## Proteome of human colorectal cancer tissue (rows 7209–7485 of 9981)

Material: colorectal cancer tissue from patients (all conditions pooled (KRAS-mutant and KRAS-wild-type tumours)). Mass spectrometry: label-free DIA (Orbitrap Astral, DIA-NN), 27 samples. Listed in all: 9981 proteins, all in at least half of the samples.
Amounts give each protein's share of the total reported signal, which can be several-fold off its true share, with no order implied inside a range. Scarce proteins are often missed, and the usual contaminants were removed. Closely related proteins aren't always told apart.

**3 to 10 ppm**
A0A6Q8PH06 (Tripartite motif-containing protein 2)
ABCC10 (ATP-binding cassette sub-family C member 10)
ACE2 (Angiotensin-converting enzyme 2)
ACSS3 (Acyl-CoA synthetase short-chain family member 3, mitochondrial)
ADH6 (Alcohol dehydrogenase 6)
AKTIP (AKT-interacting protein)
ALKBH7 (Alpha-ketoglutarate-dependent dioxygenase alkB homolog 7, mitochondrial)
AMPH (Amphiphysin)
ANKRD10 (Ankyrin repeat domain-containing protein 10)
ANKS6 (Ankyrin repeat and SAM domain-containing protein 6)
AP3S2 (AP-3 complex subunit sigma-2)
AP5Z1 (AP-5 complex subunit zeta-1)
APBB2 (Amyloid beta precursor protein binding family B member 2)
ARHGAP44 (Rho GTPase-activating protein 44)
ARHGEF37 (Rho guanine nucleotide exchange factor 37)
ARLN (Sarcoplasmic/endoplasmic reticulum calcium ATPase regulator ARLN)
ARMC9 (LisH domain-containing protein ARMC9)
ATG101 (Autophagy-related protein 101)
ATG4A (Cysteine protease ATG4A)
B3GNT8 (UDP-GlcNAc:betaGal beta-1,3-N-acetylglucosaminyltransferase 8)
B4GALNT2 (Beta-1,4 N-acetylgalactosaminyltransferase 2)
B4GALT7 (Beta-1,4-galactosyltransferase 7)
BACH1 (Transcription regulator protein BACH1)
BAD (Bcl2-associated agonist of cell death)
BCHE (Cholinesterase)
BICC1 (Protein bicaudal C homolog 1)
BRAT1 (Integrator complex assembly factor BRAT1)
BRCA1 (Breast cancer type 1 susceptibility protein)
C1orf226 (Uncharacterized protein C1orf226)
C2orf76 (UPF0538 protein C2orf76)
C3orf38 (Uncharacterized protein C3orf38)
C6orf132 (Uncharacterized protein C6orf132)
CALCOCO1 (Calcium-binding and coiled-coil domain-containing protein 1)
CAPN8 (Calpain-8)
CASP2 (Caspase-2)
CCDC174 (Coiled-coil domain-containing protein 174)
CCDC87 (Coiled-coil domain-containing protein 87)
CCNL1 (Cyclin-L1)
CD4 (T-cell surface glycoprotein CD4)
CD5 (T-cell surface glycoprotein CD5)
CD7 (T-cell antigen CD7)
CD84 (SLAM family member 5)
CD99L2 (CD99 antigen-like protein 2)
CDH2 (Cadherin-2)
CDK8 (Cyclin-dependent kinase 8)
CELA2A (Chymotrypsin-like elastase family member 2A)
CENPF (Centromere protein F)
CENPX (Centromere protein X)
CFAP36 (Cilia- and flagella-associated protein 36)
CHAC2 (Glutathione-specific gamma-glutamylcyclotransferase 2)
CHPF (Chondroitin sulfate synthase 2)
CHPF2 (Chondroitin sulfate glucuronyltransferase)
CHTF8 (Chromosome transmission fidelity protein 8 homolog)
CIT (Citron Rho-interacting kinase)
CIZ1 (Cip1-interacting zinc finger protein)
CKMT2 (Creatine kinase S-type, mitochondrial)
CLEC14A (C-type lectin domain family 14 member A)
CLEC3A (C-type lectin domain family 3 member A)
CNK3/IPCEF1 (CNK3/IPCEF1 fusion protein)
CNKSR1 (Connector enhancer of kinase suppressor of ras 1)
COL11A1 (Collagen alpha-1(XI) chain)
COLEC12 (Collectin-12)
CPB1 (Carboxypeptidase B)
CPTP (Ceramide-1-phosphate transfer protein)
CPZ (Carboxypeptidase Z)
CRACD (Capping protein-inhibiting regulator of actin dynamics)
CRISP3 (Cysteine-rich secretory protein 3)
CROT (Peroxisomal carnitine O-octanoyltransferase)
CRP (C-reactive protein)
CRTC2 (CREB-regulated transcription coactivator 2)
CST1 (Cystatin-SN)
CTIF (CBP80/20-dependent translation initiation factor)
CUSTOS (Protein CUSTOS)
CXCL1 (Growth-regulated alpha protein)
CXCL13 (C-X-C motif chemokine 13)
CYB561 (Transmembrane ascorbate-dependent reductase CYB561)
CYP4F3 (Cytochrome P450 4F3)
DHRS13 (Dehydrogenase/reductase SDR family member 13)
DNTTIP1 (Deoxynucleotidyltransferase terminal-interacting protein 1)
DTX3 (Probable E3 ubiquitin-protein ligase DTX3)
DUS1L (tRNA-dihydrouridine(16/17) synthase [NAD(P)(+)]-like)
DUSP19 (Dual specificity protein phosphatase 19)
EAPP (E2F-associated phosphoprotein)
ECT2 (Protein ECT2)
EEF1AKMT2 (EEF1A lysine methyltransferase 2)
EMILIN3 (EMILIN-3)
ENPP5 (Ectonucleotide pyrophosphatase/phosphodiesterase family member 5)
ENTPD2 (Ectonucleoside triphosphate diphosphohydrolase 2)
EP300 (Histone acetyltransferase p300)
EXTL3 (Exostosin-like 3)
F11 (Coagulation factor XI)
FAM133B/FAM133A (Protein FAM133B)
FAM185A (Protein FAM185A)
FAM76B (Protein FAM76B)
FBXL15 (F-box/LRR-repeat protein 15)
FBXO6 (F-box only protein 6)
FCF1 (rRNA-processing protein FCF1 homolog)
FIG4 (Polyphosphoinositide phosphatase)
FILIP1 (Filamin-A-interacting protein 1)
FOXK2 (Forkhead box protein K2)
GCNT1 (Beta-1,3-galactosyl-O-glycosyl-glycoprotein beta-1,6-N-acetylglucosaminyltransferase)
GINS3 (DNA replication complex GINS protein PSF3)
GLYCTK (Glycerate kinase)
GPT2 (Alanine aminotransferase 2)
GSTT2/GSTT2B (Glutathione S-transferase theta-2)
GTF2H3 (General transcription factor IIH subunit 3)
GTF2H4 (General transcription factor IIH subunit 4)
GUCY2C (Guanylyl cyclase C)
GZMH (Granzyme H)
HELLS (Lymphoid-specific helicase)
HIRA (Protein HIRA)
HKDC1 (Hexokinase HKDC1)
HMCN1 (Hemicentin-1)
HMGA2 (High mobility group protein HMGI-C)
HNF1A (Hepatocyte nuclear factor 1-alpha)
HPS3 (BLOC-2 complex member HPS3)
IFT20 (Intraflagellar transport protein 20 homolog)
IKZF1 (DNA-binding protein Ikaros)
IL10RB (Interleukin-10 receptor subunit beta)
IPMK (Inositol polyphosphate multikinase)
ITGA9 (Integrin alpha-9)
ITGB7 (Integrin beta-7)
ITPKB (Inositol-trisphosphate 3-kinase B)
ITPKC (Inositol-trisphosphate 3-kinase C)
ITPRIP (Inositol 1,4,5-trisphosphate receptor-interacting protein)
IYD (Iodotyrosine deiodinase 1)
JPH1 (Junctophilin-1)
KANK3 (KN motif and ankyrin repeat domain-containing protein 3)
KAT7 (histone acetyltransferase)
KATNB1 (Katanin p80 WD40 repeat-containing subunit B1)
KCTD18 (BTB/POZ domain-containing protein KCTD18)
KCTD5 (BTB/POZ domain-containing protein KCTD5)
KIAA0513 (Uncharacterized protein KIAA0513)
KIF15 (Kinesin-like protein KIF15)
KIRREL1 (Kin of IRRE-like protein 1)
KMT2D (Histone-lysine N-methyltransferase 2D)
KNOP1 (Lysine-rich nucleolar protein 1)
KRIT1 (Krev interaction trapped protein 1)
LAMA1 (Laminin subunit alpha-1)
LDLR (Low-density lipoprotein receptor)
LIMCH1 (LIM and calponin homology domains-containing protein 1)
LONP2 (Lon protease homolog 2, peroxisomal)
LSM5 (U6 snRNA-associated Sm-like protein LSm5)
MAU2 (MAU2 chromatid cohesion factor homolog)
MAZ (Myc-associated zinc finger protein)
MBLAC2 (Acyl-coenzyme A thioesterase MBLAC2)
MCRIP2 (MAPK regulated corepressor interacting protein 2)
MED16 (Mediator of RNA polymerase II transcription subunit 16)
MED27 (Mediator of RNA polymerase II transcription subunit 27)
MELTF (Melanotransferrin)
METTL5 (rRNA N(6)-adenosine-methyltransferase METTL5)
MFSD5 (Molybdate-anion transporter)
MIB1 (E3 ubiquitin-protein ligase MIB1)
MT1H (Metallothionein-1H)
MTERF3 (Transcription termination factor 3, mitochondrial)
MTMR10 (Myotubularin-related protein 10)
MTRR (Methionine synthase reductase)
MTUS1 (Microtubule-associated tumor suppressor 1)
NAA38 (N-alpha-acetyltransferase 38, NatC auxiliary subunit)
NAPB (Beta-soluble NSF attachment protein)
NAPEPLD (N-acyl-phosphatidylethanolamine-hydrolyzing phospholipase D)
NCOA1 (Nuclear receptor coactivator 1)
NCOA3 (Nuclear receptor coactivator 3)
NDUFA4L2 (NADH dehydrogenase [ubiquinone] 1 alpha subcomplex subunit 4-like 2)
NEDD4 (E3 ubiquitin-protein ligase NEDD4)
NEK6 (Serine/threonine-protein kinase Nek6)
NOL8 (Nucleolar protein 8)
NOTCH1 (Neurogenic locus notch homolog protein 1)
NR2C2 (Nuclear receptor subfamily 2 group C member 2)
NR2F6 (Nuclear receptor subfamily 2 group F member 6)
NSD3 (Histone-lysine N-methyltransferase NSD3)
OLFML2A (Olfactomedin-like protein 2A)
OSBPL10 (Oxysterol-binding protein-related protein 10)
OSGEPL1 (tRNA N6-adenosine threonylcarbamoyltransferase, mitochondrial)
PBX1 (Pre-B-cell leukemia transcription factor 1)
PCDH7 (Protocadherin-7)
PDE8A (High affinity cAMP-specific and IBMX-insensitive 3',5'-cyclic phosphodiesterase 8A)
PGAP4 (GPI-N-acetylgalactosamine transferase PGAP4)
PHF8 (Histone lysine demethylase PHF8)
PHKG2 (Phosphorylase b kinase gamma catalytic chain, liver/testis isoform)
PHLDA1 (Pleckstrin homology-like domain family A member 1)
PHLDA2 (Pleckstrin homology-like domain family A member 2)
PIGG (GPI ethanolamine phosphate transferase 2, catalytic subunit)
PIK3R2 (Phosphatidylinositol 3-kinase regulatory subunit beta)
PLA2G15 (Lysosomal phospholipase A and acyltransferase)
PLAUR (Urokinase plasminogen activator surface receptor)
PLEKHM2 (Pleckstrin homology domain-containing family M member 2)
PLXNA2 (Plexin-A2)
POLD4 (DNA polymerase delta subunit 4)
POLR3K (DNA-directed RNA polymerase III subunit RPC10)
POMGNT1 (Protein O-linked-mannose beta-1,2-N-acetylglucosaminyltransferase 1)
POP5 (Ribonuclease P/MRP protein subunit POP5)
PPP1R14C (Protein phosphatase 1 regulatory subunit 14C)
PPP1R14D (Protein phosphatase 1 regulatory subunit 14D)
PPP2R5B (Serine/threonine-protein phosphatase 2A 56 kDa regulatory subunit beta isoform)
PRAM1 (PML-RARA-regulated adapter molecule 1)
PRDM11 (PR/SET domain 11)
PRKAG2 (5'-AMP-activated protein kinase subunit gamma-2)
PRKCZ (Protein kinase C zeta type)
PROC (Vitamin K-dependent protein C)
PRSS23 (Serine protease 23)
PSTPIP1 (Proline-serine-threonine phosphatase-interacting protein 1)
PTDSS2 (Phosphatidylserine synthase 2)
PTTG1 (Securin)
PTX3 (Pentraxin-related protein PTX3)
PUS7L (Pseudouridylate synthase PUS7L)
PYGO2 (Pygopus homolog 2)
QPCT (Glutaminyl-peptide cyclotransferase)
R3HCC1 (R3H and coiled-coil domain-containing protein 1)
RACGAP1 (Rac GTPase-activating protein 1)
RAF1 (RAF proto-oncogene serine/threonine-protein kinase)
RASA4 (Ras GTPase-activating protein 4)
RCHY1 (RING finger and CHY zinc finger domain-containing protein 1)
RIN3 (Ras and Rab interactor 3)
RMND5A (E3 ubiquitin-protein transferase RMND5A)
RNF149 (E3 ubiquitin-protein ligase RNF149)
RNF170 (E3 ubiquitin-protein ligase RNF170)
RNF4 (E3 ubiquitin-protein ligase RNF4)
ROGDI (Protein rogdi homolog)
RPP21 (Ribonuclease P protein subunit p21)
RYBP (RING1 and YY1-binding protein)
S100A2 (Protein S100-A2)
SAP30 (Histone deacetylase complex subunit SAP30)
SBF2 (Myotubularin-related protein 13)
SCOC (Short coiled-coil protein)
SDE2 (Splicing regulator SDE2)
SELL (L-selectin)
SETDB1 (Histone-lysine N-methyltransferase SETDB1)
SFRP4 (Secreted frizzled-related protein 4)
SIPA1L2 (Signal-induced proliferation-associated 1-like protein 2)
SLC25A16 (Solute carrier family 25 member 16)
SLC25A25 (Mitochondrial adenyl nucleotide antiporter SLC25A25)
SLC2A5 (Solute carrier family 2, facilitated glucose transporter member 5)
SLC38A5 (Sodium-coupled neutral amino acid transporter 5)
SLC44A3 (Choline transporter-like protein 3)
SLC8A2 (Sodium/calcium exchanger 2)
SMC6 (Structural maintenance of chromosomes protein 6)
SNX11 (Sorting nexin-11)
SPEF2 (Sperm flagellar protein 2)
SPTBN4 (Spectrin beta chain, non-erythrocytic 4)
SSH2 (Protein phosphatase Slingshot homolog 2)
STX2 (Syntaxin-2)
SVEP1 (Sushi, von Willebrand factor type A, EGF and pentraxin domain-containing protein 1)
TACSTD2 (Tumor-associated calcium signal transducer 2)
TAF9B (Transcription initiation factor TFIID subunit 9B)
TBP (TATA-box-binding protein)
TBPL1 (TATA box-binding protein-like 1)
TCP11L2 (T-complex protein 11-like protein 2)
TGIF1 (Homeobox protein TGIF1)
THAP11 (THAP domain-containing protein 11)
TMCO4 (Transmembrane and coiled-coil domain-containing protein 4)
TMEM135 (Transmembrane protein 135)
TNFAIP8L2 (Tumor necrosis factor alpha-induced protein 8-like protein 2)
TPBG (Trophoblast glycoprotein)
TRIM27 (Zinc finger protein RFP)
TTC33 (Tetratricopeptide repeat protein 33)
UBR3 (E3 ubiquitin-protein ligase UBR3)
UCK1 (Uridine-cytidine kinase 1)
URB1 (Nucleolar pre-ribosomal-associated protein 1)
URGCP (Up-regulator of cell proliferation)
USP12 (Ubiquitin carboxyl-terminal hydrolase 12)
UXS1 (UDP-glucuronic acid decarboxylase 1)
VPS13B (Intermembrane lipid transfer protein VPS13B)
WBP4 (WW domain-binding protein 4)
WDR20 (WD repeat-containing protein 20)
WDR47 (WD repeat-containing protein 47)
WDR6 (tRNA (34-2'-O)-methyltransferase regulator WDR6)
WDR83 (WD repeat domain-containing protein 83)
XYLT2 (Xylosyltransferase 2)
YRDC (Threonylcarbamoyl-AMP synthase)
ZBP1 (Z-DNA-binding protein 1)
ZBTB38 (Zinc finger and BTB domain-containing protein 38)
ZMYM3 (Zinc finger MYM-type protein 3)
ZMYM4 (Zinc finger MYM-type protein 4)
ZNF24 (Zinc finger protein 24)
ZNF813 (Zinc finger protein 813)
ZNF830 (Zinc finger protein 830)